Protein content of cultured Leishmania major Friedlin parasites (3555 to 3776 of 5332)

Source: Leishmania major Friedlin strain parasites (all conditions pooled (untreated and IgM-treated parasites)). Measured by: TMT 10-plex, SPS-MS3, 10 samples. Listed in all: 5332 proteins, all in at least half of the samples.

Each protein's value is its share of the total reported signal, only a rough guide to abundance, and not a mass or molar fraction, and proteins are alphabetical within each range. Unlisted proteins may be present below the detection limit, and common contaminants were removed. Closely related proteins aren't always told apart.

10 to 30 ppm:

| gene | accession | protein name |
| --- | --- | --- |
| LmjF.01.0380 | LmjF.01.0380:mRNA-p1 | Dyggve-Melchior-Clausen syndrome protein, putative |
| LmjF.01.0610 | LmjF.01.0610:mRNA-p1 | DNA-damage inducible protein DDI1-like protein |
| LmjF.02.0110 | LmjF.02.0110:mRNA-p1 | exportin-T, putative |
| LmjF.02.0140 | LmjF.02.0140:mRNA-p1 | Ankyrin repeats (3 copies)/Zinc finger, C3HC4 type (RING finger), putative |
| LmjF.02.0530 | LmjF.02.0530:mRNA-p1 | hypothetical protein, conserved |
| LmjF.02.0540 | LmjF.02.0540:mRNA-p1 | hypothetical protein, conserved |
| LmjF.03.0060 | LmjF.03.0060:mRNA-p1 | Met-10+ like-protein, putative |
| LmjF.03.0570 | LmjF.03.0570:mRNA-p1 | quinone oxidoreductase, putative |
| LmjF.04.0110 | LmjF.04.0110:mRNA-p1 | hypothetical protein, conserved |
| LmjF.04.0330 | LmjF.04.0330:mRNA-p1 | mitochondrial exoribonuclease DSS-1, putative |
| LmjF.04.0380 | LmjF.04.0380:mRNA-p1 | phytanoyl-CoA dioxygenase (PhyH), putative |
| LmjF.04.0830 | LmjF.04.0830:mRNA-p1 | hypothetical protein, conserved |
| LmjF.04.1200 | LmjF.04.1200:mRNA-p1 | hypothetical protein, conserved |
| LmjF.05.0540 | LmjF.05.0540:mRNA-p1 | u6 snrna-associated sm-like protein lsm3 |
| LmjF.05.0660 | LmjF.05.0660:mRNA-p1 | nitroreductase-like protein |
| LmjF.05.0740 | LmjF.05.0740:mRNA-p1 | Vta1 like, putative |
| LmjF.05.0870 | LmjF.05.0870:mRNA-p1 | hypothetical protein, conserved |
| LmjF.05.0880 | LmjF.05.0880:mRNA-p1 | hypothetical protein, conserved |
| LmjF.05.0940 | LmjF.05.0940:mRNA-p1 | hypothetical protein, conserved |
| LmjF.06.0530 | LmjF.06.0530:mRNA-p1 | hypothetical protein, conserved |
| LmjF.06.0540 | LmjF.06.0540:mRNA-p1 | hypothetical protein, conserved |
| LmjF.06.0800 | LmjF.06.0800:mRNA-p1 | hypothetical protein, conserved |
| LmjF.06.1060 | LmjF.06.1060:mRNA-p1 | 2OG-Fe(II) oxygenase superfamily, putative |
| LmjF.06.1080 | LmjF.06.1080:mRNA-p1 | Staphylococcal nuclease homologue, putative |
| LmjF.07.0390 | LmjF.07.0390:mRNA-p1 | hypothetical protein, conserved |
| LmjF.07.0550 | LmjF.07.0550:mRNA-p1 | hypothetical protein, conserved |
| LmjF.08.0120 | LmjF.08.0120:mRNA-p1 | hypothetical protein, conserved |
| LmjF.08.0270 | LmjF.08.0270:mRNA-p1 | hypothetical protein |
| LmjF.08.0900 | LmjF.08.0900:mRNA-p1 | mitochondrial DNA polymerase beta-PAK, putative |
| LmjF.08.0920 | LmjF.08.0920.2:mRNA-p1 | hypothetical protein, conserved |
| LmjF.08.1260 | LmjF.08.1260:mRNA-p1 | hypothetical protein, conserved |
| LmjF.09.0430 | LmjF.09.0430:mRNA-p1 | Zinc finger, C3HC4 type (RING finger), putative |
| LmjF.09.1250 | LmjF.09.1250:mRNA-p1 | hypothetical protein, conserved |
| LmjF.09.1540 | LmjF.09.1540:mRNA-p1 | hypothetical protein, conserved |
| LmjF.10.0170 | LmjF.10.0170:mRNA-p1 | guanosine diphosphatase, putative |
| LmjF.10.0180 | LmjF.10.0180:mRNA-p1 | leucine-rich repeat protein, putative |
| LmjF.10.0218 | LmjF.10.0218:mRNA-p1 | hypothetical protein, unknown function |
| LmjF.10.0740 | LmjF.10.0740:mRNA-p1 | hypothetical protein, conserved |
| LmjF.11.0420 | LmjF.11.0420:mRNA-p1 | regulator of chromatin condensation, putative |
| LmjF.12.0400 | LmjF.12.0400:mRNA-p1 | 3-nucleotidase/nuclease, putative |
| LmjF.12.0650 | LmjF.12.0650:mRNA-p1 | hypothetical protein, conserved |
| LmjF.13.0240 | LmjF.13.0240.2:mRNA-p1 | Domain of unknown function (DUF4200), putative |
| LmjF.13.0760 | LmjF.13.0760:mRNA-p1 | C2 domain containing protein, putative |
| LmjF.13.1070 | LmjF.13.1070:mRNA-p1 | hypothetical protein, unknown function |
| LmjF.13.1280 | LmjF.13.1280:mRNA-p1 | XPA-interacting protein, putative |
| LmjF.13.1400 | LmjF.13.1400:mRNA-p1 | hypothetical protein, conserved |
| LmjF.14.0230 | LmjF.14.0230:mRNA-p1 | hypothetical protein, conserved |
| LmjF.14.0530 | LmjF.14.0530:mRNA-p1 | Ion channel, putative |
| LmjF.14.1250 | LmjF.14.1250:mRNA-p1 | hypothetical protein, unknown function |
| LmjF.14.1350 | LmjF.14.1350:mRNA-p1 | hypothetical protein, conserved |
| LmjF.14.1390 | LmjF.14.1390:mRNA-p1 | emp24/gp25L/p24 family/GOLD, putative |
| LmjF.14.1460 | LmjF.14.1460:mRNA-p1 | Mitochondrial pyruvate carrier 2 |
| LmjF.15.0190 | LmjF.15.0190:mRNA-p1 | cytochrome b5-like Heme/Steroid binding domain containing protein, putative |
| LmjF.15.0680 | LmjF.15.0680:mRNA-p1 | hypothetical protein, conserved |
| LmjF.15.0720 | LmjF.15.0720:mRNA-p1 | flavoprotein monooxygenase, putative |
| LmjF.15.1240 | LmjF.15.1240:mRNA-p1 | nucleoside transporter 1, putative |
| LmjF.15.1350 | LmjF.15.1350:mRNA-p1 | hypothetical protein, conserved |
| LmjF.16.0810 | LmjF.16.0810:mRNA-p1 | hypothetical protein, conserved |
| LmjF.16.0980 | LmjF.16.0980:mRNA-p1 | hypothetical protein, conserved |
| LmjF.16.1300 | LmjF.16.1300:mRNA-p1 | Present in the outer mitochondrial membrane proteome 41 |
| LmjF.17.0040 | LmjF.17.0040:mRNA-p1 | DnaJ domain containing protein, putative |
| LmjF.17.0110 | LmjF.17.0110:mRNA-p1 | hypothetical protein, conserved |
| LmjF.17.0160 | LmjF.17.0160:mRNA-p1 | kinesin motor domain containing protein, putative |
| LmjF.17.0790 | LmjF.17.0790:mRNA-p1 | polo-like protein kinase, putative |
| LmjF.17.0810 | LmjF.17.0810:mRNA-p1 | RNA-binding protein, putative |
| LmjF.18.0340 | LmjF.18.0340:mRNA-p1 | Domain of unknown function (DUF4475), putative |
| LmjF.18.0440 | LmjF.18.0440:mRNA-p1 | phosphatidic acid phosphatase, putative |
| LmjF.18.0650 | LmjF.18.0650:mRNA-p1 | PA26 p53-induced protein (sestrin), putative |
| LmjF.18.0770 | LmjF.18.0770:mRNA-p1 | hypothetical protein, conserved |
| LmjF.18.1170 | LmjF.18.1170:mRNA-p1 | hypothetical protein, conserved |
| LmjF.18.1450 | LmjF.18.1450:mRNA-p1 | Protein of unknown function (DUF3648), putative |
| LmjF.19.0490 | LmjF.19.0490:mRNA-p1 | hypothetical protein, conserved |
| LmjF.19.0640 | LmjF.19.0640:mRNA-p1 | extracellular receptor, putative |
| LmjF.19.1620 | LmjF.19.1620:mRNA-p1 | potassium voltage-gated channel, putative |
| LmjF.20.0340 | LmjF.20.0340:mRNA-p1 | hypothetical protein, conserved |
| LmjF.20.0780 | LmjF.20.0780:mRNA-p1 | Tubulin/FtsZ family, putative |
| LmjF.20.0870 | LmjF.20.0870:mRNA-p1 | ATP-dependent RNA helicase, putative |
| LmjF.20.1010 | LmjF.20.1010:mRNA-p1 | glutaredoxin, putative |
| LmjF.20.1185 | LmjF.20.1185:mRNA-p1 | calpain-like cysteine peptidase, putative |
| LmjF.20.1490 | LmjF.20.1490:mRNA-p1 | hypothetical protein, conserved |
| LmjF.21.0080 | LmjF.21.0080:mRNA-p1 | major facilitator superfamily, putative |
| LmjF.21.0420 | LmjF.21.0420:mRNA-p1 | NADPH:adrenodoxin oxidoreductase, mitochondrial, putative |
| LmjF.21.0891 | LmjF.21.0891:mRNA-p1 | Adenylate cyclase associated (CAP) C terminal, putative |
| LmjF.21.0960 | LmjF.21.0960:mRNA-p1 | hypothetical protein, conserved |
| LmjF.21.1210 | LmjF.21.1210:mRNA-p1 | thymidine kinase, putative |
| LmjF.21.1310 | LmjF.21.1310:mRNA-p1 | hypothetical protein, conserved |
| LmjF.22.0050 | LmjF.22.0050:mRNA-p1 | hypothetical protein, conserved |
| LmjF.22.0170 | LmjF.22.0170:mRNA-p1 | hypothetical protein, conserved |
| LmjF.22.0190 | LmjF.22.0190:mRNA-p1 | hypothetical protein, conserved |
| LmjF.22.0250 | LmjF.22.0250:mRNA-p1 | phosphoinositide phosphatase |
| LmjF.22.0500 | LmjF.22.0500:mRNA-p1 | hypothetical protein, conserved |
| LmjF.22.0520 | LmjF.22.0520:mRNA-p1 | Rab-GTPase-TBC domain containing protein, putative |
| LmjF.22.0810 | LmjF.22.0810:mRNA-p1 | calcium/calmodulin-dependent protein kinase, putative |
| LmjF.22.0830 | LmjF.22.0830:mRNA-p1 | hypothetical protein, conserved |
| LmjF.22.0910 | LmjF.22.0910:mRNA-p1 | Prp18 domain containing protein, putative |
| LmjF.22.1080 | LmjF.22.1080:mRNA-p1 | hypothetical protein, conserved |
| LmjF.22.1090 | LmjF.22.1090:mRNA-p1 | CRAL/TRIO domain containing protein, putative |
| LmjF.22.1170 | LmjF.22.1170:mRNA-p1 | Protein kinase domain containing protein, putative |
| LmjF.23.0120 | LmjF.23.0120:mRNA-p1 | Concanavalin A-like lectin/glucanases superfamily/Beige/BEACH domain containing protein, putative |
| LmjF.23.0320 | LmjF.23.0320:mRNA-p1 | hypothetical protein, conserved |
| LmjF.23.0490 | LmjF.23.0490:mRNA-p1 | 5-AMP-activated protein kinase subunit beta, putative |
| LmjF.23.0520 | LmjF.23.0520:mRNA-p1 | SET domain containing protein, putative |
| LmjF.23.0540 | LmjF.23.0540:mRNA-p1 | acetyl-CoA synthetase, putative |
| LmjF.23.0700 | LmjF.23.0700:mRNA-p1 | hypothetical protein, conserved |
| LmjF.23.0860 | LmjF.23.0860:mRNA-p1 | alcohol dehydrogenase, zinc-containing-like protein |
| LmjF.23.1065 | LmjF.23.1065:mRNA-p1 | hypothetical protein, conserved |
| LmjF.23.1260 | LmjF.23.1260:mRNA-p1 | Rapamycin-insensitive companion of TOR2 |
| LmjF.23.1600 | LmjF.23.1600:mRNA-p1 | oxidoreductase-like protein |
| LmjF.24.0030 | LmjF.24.0030:mRNA-p1 | hypothetical protein, conserved |
| LmjF.24.0190 | LmjF.24.0190:mRNA-p1 | hypothetical protein, conserved |
| LmjF.24.1150 | LmjF.24.1150:mRNA-p1 | DNA-directed RNA polymerase, mitochondrial |
| LmjF.24.1440 | LmjF.24.1440:mRNA-p1 | HpcH/HpaI aldolase/citrate lyase family, putative |
| LmjF.24.2040 | LmjF.24.2040:mRNA-p1 | BolA-like protein, putative |
| LmjF.24.2120 | LmjF.24.2120:mRNA-p1 | hypothetical protein, conserved |
| LmjF.25.0020 | LmjF.25.0020:mRNA-p1 | n-terminal acetyltransferase complex ard1 subunit homolog, putative |
| LmjF.25.1020 | LmjF.25.1020:mRNA-p1 | dehydrogenase-like protein |
| LmjF.25.1750 | LmjF.25.1750:mRNA-p1 | Domain of unknown function (DUF1935), putative |
| LmjF.25.2170 | LmjF.25.2170:mRNA-p1 | hypothetical protein, conserved |
| LmjF.25.2230 | LmjF.25.2230:mRNA-p1 | glycosome import protein, putative |
| LmjF.25.2300 | LmjF.25.2300:mRNA-p1 | Leucine Rich repeats (2 copies), putative |
| LmjF.26.1130 | LmjF.26.1130:mRNA-p1 | hypothetical protein, unknown function |
| LmjF.26.1400 | LmjF.26.1400:mRNA-p1 | WWE domain/WD domain, G-beta repeat, putative |
| LmjF.26.1760 | LmjF.26.1760:mRNA-p1 | hypothetical protein, conserved |
| LmjF.26.2230 | LmjF.26.2230:mRNA-p1 | GDP-mannose 4,6 dehydratase, putative |
| LmjF.26.2260 | LmjF.26.2260:mRNA-p1 | Sec1/Munc18 related protein, putative |
| LmjF.27.0230 | LmjF.27.0230:mRNA-p1 | hypothetical protein, conserved |
| LmjF.27.0910 | LmjF.27.0910:mRNA-p1 | Pep3/Vps18/deep orange family/Region in Clathrin and VPS, putative |
| LmjF.27.1670 | LmjF.27.1670:mRNA-p1 | molybdopterin synthase sulphurylase-like protein, putative |
| LmjF.28.0370 | LmjF.28.0370:mRNA-p1 | hypothetical protein, unknown function |
| LmjF.28.0650 | LmjF.28.0650:mRNA-p1 | protein transport protein SEC13, putative |
| LmjF.28.0830 | LmjF.28.0830:mRNA-p1 | hypothetical protein, conserved |
| LmjF.28.0940 | LmjF.28.0940:mRNA-p1 | oxidoreductase-like protein |
| LmjF.28.1960 | LmjF.28.1960:mRNA-p1 | Elongation factor G 2, mitochondrial, putative |
| LmjF.28.2090 | LmjF.28.2090:mRNA-p1 | CEP76 C2 domain containing protein, putative |
| LmjF.28.2240 | LmjF.28.2240:mRNA-p1 | hd phosphohydrolase family protein |
| LmjF.28.2960 | LmjF.28.2960:mRNA-p1 | U5 snRNP-specific 40 kDa protein, putative |
| LmjF.29.0570 | LmjF.29.0570:mRNA-p1 | Ankyrin repeats (3 copies), putative |
| LmjF.29.1450 | LmjF.29.1450:mRNA-p1 | phosphatidylinositol 4-kinase alpha, putative |
| LmjF.29.1490 | LmjF.29.1490:mRNA-p1 | asparagine synthase, putative |
| LmjF.29.2170 | LmjF.29.2170:mRNA-p1 | DTW domain containing protein, putative |
| LmjF.29.2330 | LmjF.29.2330:mRNA-p1 | hypothetical protein, conserved |
| LmjF.29.2450 | LmjF.29.2450:mRNA-p1 | heat shock protein 20, putative |
| LmjF.29.2520 | LmjF.29.2520:mRNA-p1 | MIZ/SP-RING zinc finger, putative |
| LmjF.30.0260 | LmjF.30.0260:mRNA-p1 | mitochondrial RNA binding protein 1, putative |
| LmjF.30.1520 | LmjF.30.1520:mRNA-p1 | RNA pseudouridylate synthase, putative |
| LmjF.30.1780 | LmjF.30.1780:mRNA-p1 | cdc2-related protein kinase 11, putative |
| LmjF.30.2310 | LmjF.30.2310:mRNA-p1 | hypothetical protein, conserved |
| LmjF.30.2440 | LmjF.30.2440:mRNA-p1 | hypothetical protein, conserved |
| LmjF.30.2770 | LmjF.30.2770:mRNA-p1 | superoxide dismutase, putative |
| LmjF.30.3250 | LmjF.30.3250:mRNA-p1 | ATP-dependent RNA helicase, putative |
| LmjF.31.0380 | LmjF.31.0380:mRNA-p1 | hypothetical protein, conserved |
| LmjF.31.1030 | LmjF.31.1030:mRNA-p1 | hypothetical protein, conserved |
| LmjF.31.1420 | LmjF.31.1420:mRNA-p1 | hypothetical protein, conserved |
| LmjF.31.2420 | LmjF.31.2420.1:mRNA-p1 | hypothetical protein, unknown function |
| LmjF.31.2830 | LmjF.31.2830:mRNA-p1 | hypothetical protein, conserved |
| LmjF.31.3140 | LmjF.31.3140:mRNA-p1 | hypothetical protein, conserved |
| LmjF.32.0440 | LmjF.32.0440:mRNA-p1 | Protein of unknown function (DUF1279), putative |
| LmjF.32.0510 | LmjF.32.0510:mRNA-p1 | LEM3 (ligand-effect modulator 3) family / CDC50 family, putative |
| LmjF.32.0590 | LmjF.32.0590:mRNA-p1 | DnaJ domain containing protein, putative |
| LmjF.32.0810 | LmjF.32.0810.2:mRNA-p1 | Repressor of differentiation kinase 1, putative |
| LmjF.32.1140 | LmjF.32.1140:mRNA-p1 | kinetoplast polyadenylation/uridylation factor 2, putative |
| LmjF.32.1160 | LmjF.32.1160:mRNA-p1 | long chain polyunsaturated fatty acid elongation enzyme-like protein |
| LmjF.32.1610 | LmjF.32.1610:mRNA-p1 | hypothetical protein, conserved |
| LmjF.32.2310 | LmjF.32.2310:mRNA-p1 | hypothetical protein, conserved |
| LmjF.32.2390 | LmjF.32.2390:mRNA-p1 | hypothetical protein, conserved |
| LmjF.32.2830 | LmjF.32.2830:mRNA-p1 | hypothetical protein, conserved |
| LmjF.32.3190 | LmjF.32.3190:mRNA-p1 | Golgi transport complex subunit 5, putative |
| LmjF.32.3380 | LmjF.32.3380:mRNA-p1 | tRNA pseudouridine synthase D (TruD), putative |
| LmjF.32.3410 | LmjF.32.3410:mRNA-p1 | Dopey, N-terminal, putative |
| LmjF.32.3470 | LmjF.32.3470.2:mRNA-p1 | RNA-binding, protein, putative |
| LmjF.33.0060 | LmjF.33.0060:mRNA-p1 | WD domain, G-beta repeat, putative |
| LmjF.33.0400 | LmjF.33.0400:mRNA-p1 | serine peptidase, Clan SC, Family S9D |
| LmjF.33.0900 | LmjF.33.0900:mRNA-p1 | dnaj chaperone-like protein |
| LmjF.33.1280 | LmjF.33.1280:mRNA-p1 | MICOS complex subunit MIC20, putative |
| LmjF.33.1410 | LmjF.33.1410:mRNA-p1 | hypothetical protein, conserved |
| LmjF.33.1490 | LmjF.33.1490:mRNA-p1 | hypothetical protein, conserved |
| LmjF.33.2050 | LmjF.33.2050:mRNA-p1 | hypothetical protein, conserved |
| LmjF.33.2430 | LmjF.33.2430:mRNA-p1 | hypothetical protein, conserved |
| LmjF.33.2520 | LmjF.33.2520:mRNA-p1 | UDP-N-acetylglucosamine pyrophosphorylase, putative |
| LmjF.34.0130 | LmjF.34.0130:mRNA-p1 | malate dehydrogenase, putative |
| LmjF.34.0890 | LmjF.34.0890:mRNA-p1 | DNA-directed RNA polymerase III subunit, putative |
| LmjF.34.1280 | LmjF.34.1280:mRNA-p1 | hypothetical protein, conserved |
| LmjF.34.1380 | LmjF.34.1380:mRNA-p1 | hypothetical protein, unknown function |
| LmjF.34.1555 | LmjF.34.1555:mRNA-p1 | ubiquitin-conjugating enzyme E2, putative |
| LmjF.34.3250 | LmjF.34.3250:mRNA-p1 | Alpha-keto-acid decarboxylase, putative |
| LmjF.34.3720 | LmjF.34.3720:mRNA-p1 | Protein of unknown function (DUF501), putative |
| LmjF.34.4200 | LmjF.34.4200:mRNA-p1 | hypothetical protein, unknown function |
| LmjF.34.4530 | LmjF.34.4530:mRNA-p1 | Phosphatidylinositol 3-kinase tor2 |
| LmjF.35.0130 | LmjF.35.0130:mRNA-p1 | ADP-ribosylation factor-like 2, arl2, putative |
| LmjF.35.0680 | LmjF.35.0680:mRNA-p1 | hypothetical protein, conserved |
| LmjF.35.1190 | LmjF.35.1190:mRNA-p1 | NADH-dependent fumarate reductase, putative |
| LmjF.35.1280 | LmjF.35.1280:mRNA-p1 | 2OG-Fe(II) oxygenase superfamily, putative |
| LmjF.35.1390 | LmjF.35.1390:mRNA-p1 | Zn-finger in Ran binding protein and others/OTU-like cysteine protease, putative |
| LmjF.35.1420 | LmjF.35.1420:mRNA-p1 | peroxisome targeting signal 1 receptor, putative |
| LmjF.35.2040 | LmjF.35.2040:mRNA-p1 | ankyrin repeat protein, putative |
| LmjF.35.2340 | LmjF.35.2340:mRNA-p1 | poly(A)-specific ribonuclease PARN, putative |
| LmjF.35.2680 | LmjF.35.2680:mRNA-p1 | heat shock factor binding protein 1, putative |
| LmjF.35.2690 | LmjF.35.2690:mRNA-p1 | btb/poz domain containing protein, putative |
| LmjF.35.2720 | LmjF.35.2720:mRNA-p1 | QA-SNARE protein putative |
| LmjF.35.2840 | LmjF.35.2840:mRNA-p1 | aminotransferase, putative |
| LmjF.35.2880 | LmjF.35.2880:mRNA-p1 | Sybindin-like family, putative |
| LmjF.35.2920 | LmjF.35.2920:mRNA-p1 | hypothetical protein, conserved |
| LmjF.35.2940 | LmjF.35.2940:mRNA-p1 | Leucine carboxyl methyltransferase/Cupin-like domain containing protein, putative |
| LmjF.35.3630 | LmjF.35.3630:mRNA-p1 | membrane transporter protein, putative |
| LmjF.35.3670 | LmjF.35.3670:mRNA-p1 | NADH-ubiquinone oxidoreductase B18 subunit (NDUFB7), putative |
| LmjF.35.5180 | LmjF.35.5180:mRNA-p1 | hypothetical protein, conserved |
| LmjF.35.5280 | LmjF.35.5280:mRNA-p1 | Present in the outer mitochondrial membrane proteome 5 |
| LmjF.36.0390 | LmjF.36.0390:mRNA-p1 | hypothetical protein, conserved |
| LmjF.36.0510 | LmjF.36.0510:mRNA-p1 | mitochondrial carrier protein, putative |
| LmjF.36.0670 | LmjF.36.0670:mRNA-p1 | EamA-like transporter family, putative |
| LmjF.36.2340 | LmjF.36.2340:mRNA-p1 | short-chain dehydrogenase, putative |
| LmjF.36.2750 | LmjF.36.2750:mRNA-p1 | acetyltransferase-like protein |
| LmjF.36.3060 | LmjF.36.3060.2:mRNA-p1 | cullin-like protein |
| LmjF.36.3440 | LmjF.36.3440:mRNA-p1 | Charged multivesicular body protein 3, putative |
| LmjF.36.3510 | LmjF.36.3510:mRNA-p1 | hypothetical protein, conserved |
| LmjF.36.4080 | LmjF.36.4080:mRNA-p1 | hypothetical protein, conserved |
| LmjF.36.4660 | LmjF.36.4660:mRNA-p1 | Vacuolar sorting protein 9 (VPS9) domain containing protein, putative |
| LmjF.36.4710 | LmjF.36.4710:mRNA-p1 | hypothetical protein, conserved |
| LmjF.36.5410 | LmjF.36.5410:mRNA-p1 | Selenophosphate synthetase 2 |
| LmjF.36.6070 | LmjF.36.6070:mRNA-p1 | disgorgin, putative |
| LmjF.36.6210 | LmjF.36.6210:mRNA-p1 | Vps54-like protein, putative |
| LmjF.36.6690 | LmjF.36.6690:mRNA-p1 | f2o10.10 protein-like protein |